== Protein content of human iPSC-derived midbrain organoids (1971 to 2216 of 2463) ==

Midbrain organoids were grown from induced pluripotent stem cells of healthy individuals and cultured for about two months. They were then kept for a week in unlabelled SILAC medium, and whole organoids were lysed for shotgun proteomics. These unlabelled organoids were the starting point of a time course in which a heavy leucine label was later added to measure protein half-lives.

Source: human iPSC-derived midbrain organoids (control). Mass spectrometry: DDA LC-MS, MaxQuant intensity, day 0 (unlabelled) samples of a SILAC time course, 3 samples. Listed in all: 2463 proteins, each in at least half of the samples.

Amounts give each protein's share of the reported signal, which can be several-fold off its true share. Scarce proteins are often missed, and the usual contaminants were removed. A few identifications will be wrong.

gene name	protein	amount (ppm)	found in
TCF25	Ribosome quality control complex subunit TCF25	9.8	3/3
PTGES2	Prostaglandin E synthase 2	9.8	2/3
BSCL2	Seipin	9.7	3/3
CAPN2	Calpain-2 catalytic subunit	9.7	3/3
ARHGEF12	Rho guanine nucleotide exchange factor 12	9.7	3/3
RAE1	mRNA export factor RAE1	9.7	2/3
GBE1	1,4-alpha-glucan-branching enzyme	9.7	3/3
ARFGAP1	ADP-ribosylation factor GTPase-activating protein 1	9.7	3/3
PLRG1	Pleiotropic regulator 1	9.6	3/3
HIKESHI	Protein Hikeshi	9.6	2/3
UFL1	E3 UFM1-protein ligase 1	9.6	3/3
ATP5PF	ATP synthase peripheral stalk subunit F6, mitochondrial	9.6	2/3
CSTF1	Cleavage stimulation factor subunit 1	9.6	3/3
SNX12	Sorting nexin-12	9.5	2/3
NUP214	Nuclear pore complex protein Nup214	9.5	3/3
ZC2HC1A	Zinc finger C2HC domain-containing protein 1A	9.5	3/3
SON	Protein SON	9.5	3/3
CCDC50	Coiled-coil domain-containing protein 50	9.5	3/3
POFUT1	GDP-fucose protein O-fucosyltransferase 1	9.5	3/3
RPS23	Small ribosomal subunit protein uS12	9.4	2/3
DNPH1	5-hydroxymethyl-dUMP N-hydrolase	9.4	2/3
CADM1	Cell adhesion molecule 1	9.4	2/3
FAM50A	Protein FAM50A	9.4	3/3
HIP1R	Huntingtin-interacting protein 1-related protein	9.4	3/3
RIMOC1	RAB7A-interacting MON1-CCZ1 complex subunit 1	9.4	2/3
VPS18	Vacuolar protein sorting-associated protein 18 homolog	9.4	3/3
ABCE1	ATP-binding cassette sub-family E member 1	9.4	3/3
TBL1XR1	F-box-like/WD repeat-containing protein TBL1XR1	9.4	3/3
FAM241B	Protein FAM241B	9.3	2/3
RUFY2	RUN and FYVE domain-containing protein 2	9.3	3/3
SDF2	Stromal cell-derived factor 2	9.3	2/3
PMPCB	Mitochondrial-processing peptidase subunit beta	9.3	3/3
EIF4G3	Eukaryotic translation initiation factor 4 gamma 3	9.3	3/3
ABCD3	ATP-binding cassette sub-family D member 3	9.2	3/3
ALDH16A1	Aldehyde dehydrogenase family 16 member A1	9.2	3/3
THYN1	Thymocyte nuclear protein 1	9.2	3/3
SLC39A7	Zinc transporter SLC39A7	9.2	2/3
UQCR10	Cytochrome b-c1 complex subunit 9	9.2	2/3
SNX27	Sorting nexin-27	9.1	3/3
LSM1	U6 snRNA-associated Sm-like protein LSm1	9.1	2/3
AGL	Glycogen debranching enzyme	9.1	3/3
AIDA	Axin interactor, dorsalization-associated protein	9.1	3/3
NUP50	Nuclear pore complex protein Nup50	9.1	2/3
EXOC1	Exocyst complex component 1	8.9	3/3
CWC15	Spliceosome-associated protein CWC15 homolog	8.9	3/3
PDE1A	Dual specificity calcium/calmodulin-dependent 3',5'-cyclic nucleotide phosphodiesterase 1A	8.9	2/3
WDR13	WD repeat-containing protein 13	8.8	3/3
FAM162A	Protein FAM162A	8.8	2/3
RBM26	RNA-binding protein 26	8.8	3/3
SCAF8	SR-related and CTD-associated factor 8	8.8	2/3
PRMT2	Protein arginine N-methyltransferase 2	8.8	2/3
TBC1D10B	TBC1 domain family member 10B	8.8	3/3
MAD1L1	Mitotic spindle assembly checkpoint protein MAD1	8.8	2/3
IVD	Isovaleryl-CoA dehydrogenase, mitochondrial	8.8	3/3
GATAD2B	Transcriptional repressor p66-beta	8.8	3/3
MOGS	Mannosyl-oligosaccharide glucosidase	8.8	3/3
ZC3H18	Zinc finger CCCH domain-containing protein 18	8.7	2/3
GABARAPL2	Gamma-aminobutyric acid receptor-associated protein-like 2	8.7	2/3
CHMP1B	Charged multivesicular body protein 1b	8.7	3/3
CPT2	Carnitine O-palmitoyltransferase 2, mitochondrial	8.7	2/3
FBXO21	F-box only protein 21	8.7	3/3
PITRM1	Presequence protease, mitochondrial	8.7	3/3
DUSP3	Dual specificity protein phosphatase 3	8.7	2/3
ADO	2-aminoethanethiol dioxygenase	8.7	2/3
MAGED1	Melanoma-associated antigen D1	8.7	3/3
SHOC2	Leucine-rich repeat protein SHOC-2	8.7	2/3
GALNT2	Polypeptide N-acetylgalactosaminyltransferase 2	8.6	3/3
VCPIP1	Deubiquitinating protein VCPIP1	8.6	2/3
COQ9	Ubiquinone biosynthesis protein COQ9, mitochondrial	8.6	3/3
GALK1	Galactokinase	8.6	3/3
CEND1	Cell cycle exit and neuronal differentiation protein 1	8.6	3/3
NDUFA9	NADH dehydrogenase [ubiquinone] 1 alpha subcomplex subunit 9, mitochondrial	8.5	2/3
TJP1	Tight junction protein 1	8.5	3/3
CCS	Copper chaperone for superoxide dismutase	8.5	2/3
COL26A1	Collagen alpha-1(XXVI) chain	8.5	3/3
CELF3	CUGBP Elav-like family member 3	8.5	3/3
RAD21	Double-strand-break repair protein rad21 homolog	8.5	2/3
TSC22D1	TSC22 domain family protein 1	8.4	2/3
SNRPF	Small nuclear ribonucleoprotein F	8.4	2/3
CPSF1	Cleavage and polyadenylation specificity factor subunit 1	8.4	2/3
RAP1GAP2	Rap1 GTPase-activating protein 2	8.4	3/3
MCTS1	Malignant T-cell-amplified sequence 1	8.3	2/3
PCDH10	Protocadherin-10	8.3	3/3
RAP1GAP	Rap1 GTPase-activating protein 1	8.3	3/3
TMEM30A	Cell cycle control protein 50A	8.3	3/3
EFL1	Elongation factor-like GTPase 1	8.2	2/3
POLR2A	DNA-directed RNA polymerase II subunit RPB1	8.2	2/3
BRK1	Protein BRICK1	8.2	2/3
SEL1L	Protein sel-1 homolog 1	8.1	3/3
RGS7/RGS6	Regulator of G-protein signaling 7	8.1	3/3
TGOLN2	Trans-Golgi network integral membrane protein 2	8.1	3/3
HMGA2	High mobility group protein HMGI-C	8.1	2/3
BRAF/RAF1/ARAF	Serine/threonine-protein kinase B-raf	8	3/3
HECTD4	Probable E3 ubiquitin-protein ligase HECTD4	8	2/3
GALNS	N-acetylgalactosamine-6-sulfatase	8	2/3
FAT3	Protocadherin Fat 3	8	2/3
COASY	Bifunctional coenzyme A synthase	8	3/3
CHN1	N-chimaerin	8	2/3
CBARP	Voltage-dependent calcium channel beta subunit-associated regulatory protein	8	2/3
APOE	Apolipoprotein E	8	3/3
NUP153	Nuclear pore complex protein Nup153	7.9	3/3
GNE	Bifunctional UDP-N-acetylglucosamine 2-epimerase/N-acetylmannosamine kinase	7.9	2/3
RBMXL1	RNA binding motif protein, X-linked-like-1	7.9	3/3
ERLIN1	Erlin-1	7.9	3/3
TCEAL5/TCEAL3/TCEAL6	Transcription elongation factor A protein-like 5	7.8	3/3
SMARCD3	SWI/SNF-related matrix-associated actin-dependent regulator of chromatin subfamily D member 3	7.8	3/3
GCDH	Glutaryl-CoA dehydrogenase, mitochondrial	7.8	3/3
CHMP2A	Charged multivesicular body protein 2a	7.8	3/3
WDR7	WD repeat-containing protein 7	7.8	2/3
RNF2	E3 ubiquitin-protein ligase RING2	7.8	3/3
SUPT6H	Transcription elongation factor SPT6	7.8	3/3
FERMT2	Fermitin family homolog 2	7.7	2/3
TNR	Tenascin-R	7.7	3/3
PPP6R2	Serine/threonine-protein phosphatase 6 regulatory subunit 2	7.7	3/3
AAMP	Angio-associated migratory cell protein	7.7	3/3
SEC24B	Protein transport protein Sec24B	7.7	3/3
PCLO	Protein piccolo	7.7	3/3
JUP	Junction plakoglobin	7.7	2/3
DHCR7	7-dehydrocholesterol reductase	7.6	2/3
CAPNS1/CAPNS2	Calpain small subunit 1	7.6	2/3
WLS	Protein wntless homolog	7.6	2/3
RPRD1A	Regulation of nuclear pre-mRNA domain-containing protein 1A	7.6	2/3
IPO11	Importin-11	7.6	2/3
POLR2C	DNA-directed RNA polymerase II subunit RPB3	7.6	3/3
SAFB2	Scaffold attachment factor B2	7.5	3/3
EBP	3-beta-hydroxysteroid-Delta(8),Delta(7)-isomerase	7.5	2/3
ILVBL	2-hydroxyacyl-CoA lyase 2	7.5	2/3
NUP155	Nuclear pore complex protein Nup155	7.5	3/3
DLG3	Disks large homolog 3	7.5	2/3
SAP30BP	SAP30-binding protein	7.4	2/3
NELFB	Negative elongation factor B	7.4	3/3
EXOC6B	Exocyst complex component 6B	7.3	3/3
POLR2H	DNA-directed RNA polymerases I, II, and III subunit RPABC3	7.3	2/3
YTHDC1	YTH domain-containing protein 1	7.3	3/3
SMPD3	Sphingomyelin phosphodiesterase 3	7.3	3/3
AP2S1	AP-2 complex subunit sigma	7.3	2/3
CROT	Peroxisomal carnitine O-octanoyltransferase	7.3	2/3
RAPH1	Ras-associated and pleckstrin homology domains-containing protein 1	7.3	2/3
CLIP1	CAP-Gly domain-containing linker protein 1	7.3	2/3
SP3	Transcription factor Sp3	7.3	3/3
TCEAL4/TCEAL2	Transcription elongation factor A protein-like 4	7.3	3/3
ATG3	Ubiquitin-like-conjugating enzyme ATG3	7.2	3/3
RPS11	Small ribosomal subunit protein uS17	7.2	2/3
PODXL2	Podocalyxin-like protein 2	7.2	2/3
YBX2	Y-box-binding protein 2	7.2	3/3
KCTD12	BTB/POZ domain-containing protein KCTD12	7.2	3/3
TMEM33	Transmembrane protein 33	7.2	2/3
ATP6AP1	V-type proton ATPase subunit S1	7.2	3/3
CASTOR2	Cytosolic arginine sensor for mTORC1 subunit 2	7.1	2/3
PDCD4	Programmed cell death protein 4	7.1	2/3
ABHD16A	Phosphatidylserine lipase ABHD16A	7	3/3
SSBP3/SSBP2	Single-stranded DNA-binding protein 3	7	2/3
PLCB1	1-phosphatidylinositol 4,5-bisphosphate phosphodiesterase beta-1	7	2/3
RAB3GAP1	Rab3 GTPase-activating protein catalytic subunit	6.9	2/3
RHOT1	Mitochondrial Rho GTPase 1	6.9	3/3
FLOT2	Flotillin-2	6.9	3/3
VSNL1	Visinin-like protein 1	6.9	3/3
GLB1	Beta-galactosidase	6.9	3/3
CRTC1	CREB-regulated transcription coactivator 1	6.9	2/3
DTNA/DTNB	Dystrobrevin alpha	6.9	3/3
MBOAT7	Membrane-bound acylglycerophosphatidylinositol O-acyltransferase MBOAT7	6.9	2/3
SQSTM1	Sequestosome-1	6.9	2/3
BCAS2	Pre-mRNA-splicing factor SPF27	6.9	2/3
SYNGR1	Synaptogyrin-1	6.9	2/3
CUL2	Cullin-2	6.8	2/3
PSPH	Phosphoserine phosphatase	6.8	3/3
ASRGL1	Isoaspartyl peptidase/L-asparaginase	6.8	2/3
NUP205	Nuclear pore complex protein Nup205	6.8	3/3
ABRAXAS2	BRISC complex subunit Abraxas 2	6.8	2/3
ATP6AP2	Renin receptor	6.8	2/3
NRXN1	Neurexin-1	6.8	3/3
GPRIN3	G protein-regulated inducer of neurite outgrowth 3	6.7	2/3
SHANK2	SH3 and multiple ankyrin repeat domains protein 2	6.7	2/3
RABL6	Rab-like protein 6	6.7	3/3
NT5DC2	5'-nucleotidase domain-containing protein 2	6.7	2/3
FAM171A2	Protein FAM171A2	6.7	3/3
GIGYF2	GRB10-interacting GYF protein 2	6.7	3/3
PNP	Purine nucleoside phosphorylase	6.6	2/3
RABL2B/RABL2A	Rab-like protein 2B	6.6	3/3
BAX	Apoptosis regulator BAX	6.6	2/3
TLN1	Talin-1	6.6	3/3
PRKCI	Protein kinase C iota type	6.6	2/3
CNTN2	Contactin-2	6.6	3/3
VTI1B	Vesicle transport through interaction with t-SNAREs homolog 1B	6.6	2/3
VWA5A	von Willebrand factor A domain-containing protein 5A	6.5	3/3
ANKS1A	Ankyrin repeat and SAM domain-containing protein 1A	6.5	2/3
UBE2E2/UBE2E1/UBE2E3	Ubiquitin-conjugating enzyme E2 E2	6.4	3/3
PRKAG1	5'-AMP-activated protein kinase subunit gamma-1	6.4	2/3
RPL13	Large ribosomal subunit protein eL13	6.4	3/3
CRAT	Carnitine O-acetyltransferase	6.4	2/3
CDK2/CDK3/CDK1	Cyclin-dependent kinase 2	6.4	3/3
APOO	MICOS complex subunit MIC26	6.3	2/3
CPD	Carboxypeptidase D	6.3	2/3
SEC61B	Protein transport protein Sec61 subunit beta	6.3	2/3
HDAC6	Protein deacetylase HDAC6	6.3	2/3
APBB1	Amyloid beta precursor protein binding family B member 1	6.3	2/3
RPS13	Small ribosomal subunit protein uS15	6.3	2/3
MT-CO2	Cytochrome c oxidase subunit 2	6.3	2/3
PAF1	RNA polymerase II-associated factor 1 homolog	6.3	3/3
TMEM245	Transmembrane protein 245	6.3	2/3
LRRC57	Leucine-rich repeat-containing protein 57	6.3	2/3
BPGM	Bisphosphoglycerate mutase	6.2	3/3
EVI5L	EVI5-like protein	6.2	3/3
BAG5	BAG family molecular chaperone regulator 5	6.2	2/3
CLCN6	H(+)/Cl(-) exchange transporter 6	6.1	3/3
TBC1D9B	TBC1 domain family member 9B	6.1	2/3
CSNK1A1/CSNK1A1L	Casein kinase I isoform alpha	6.1	2/3
OGFR	Opioid growth factor receptor	6	3/3
TCAF1	TRPM8 channel-associated factor 1	6	3/3
NOL4L/NOL4	Nucleolar protein 4-like	6	2/3
SIAE	Sialate O-acetylesterase	6	2/3
DCUN1D1	DCN1-like protein 1	6	2/3
ARVCF	Splicing regulator ARVCF	6	3/3
SNCG	Gamma-synuclein	6	2/3
FN3KRP	Ketosamine-3-kinase	6	2/3
HDHD2	Haloacid dehalogenase-like hydrolase domain-containing protein 2	6	2/3
SLC25A13	Electrogenic aspartate/glutamate antiporter SLC25A13, mitochondrial	5.9	2/3
HMG20A	High mobility group protein 20A	5.9	2/3
SRGAP1	SLIT-ROBO Rho GTPase-activating protein 1	5.9	3/3
GCN1	Stalled ribosome sensor GCN1	5.9	3/3
C1QTNF4	Complement C1q tumor necrosis factor-related protein 4	5.9	2/3
BHMT/BHMT2	Betaine--homocysteine S-methyltransferase 1	5.9	2/3
PNPLA8	Calcium-independent phospholipase A2-gamma	5.9	3/3
WASL	Actin nucleation-promoting factor WASL	5.8	3/3
CAMK2G	Calcium/calmodulin-dependent protein kinase type II subunit gamma	5.8	2/3
MAPK8	Mitogen-activated protein kinase 8	5.8	3/3
SEZ6L	Seizure 6-like protein	5.8	2/3
COX5B	Cytochrome c oxidase subunit 5B, mitochondrial	5.8	2/3
SLC1A4	Neutral amino acid transporter A	5.8	2/3
SPCS3	Signal peptidase complex subunit 3	5.8	2/3
LINGO1	Leucine-rich repeat and immunoglobulin-like domain-containing nogo receptor-interacting protein 1	5.8	2/3
PCSK1N	ProSAAS	5.8	2/3
XPO5	Exportin-5	5.7	2/3
ANXA1	Annexin A1	5.7	2/3
TBCC	Tubulin-specific chaperone C	5.7	3/3
KDM3B	Lysine-specific demethylase 3B	5.7	2/3
ARRB2	Beta-arrestin-2	5.7	2/3
AARS2	Alanine--tRNA ligase, mitochondrial	5.7	3/3
FLYWCH2	FLYWCH family member 2	5.7	2/3
CBL	E3 ubiquitin-protein ligase CBL	5.7	2/3
NQO2	Ribosyldihydronicotinamide dehydrogenase [quinone]	5.6	3/3
THSD7A	Thrombospondin type-1 domain-containing protein 7A	5.6	2/3
TCEA1	Transcription elongation factor A protein 1	5.6	3/3
RRAGA	Ras-related GTP-binding protein A	5.6	3/3
RNF220	E3 ubiquitin-protein ligase RNF220	5.6	2/3
CPSF3	Cleavage and polyadenylation specificity factor subunit 3	5.5	2/3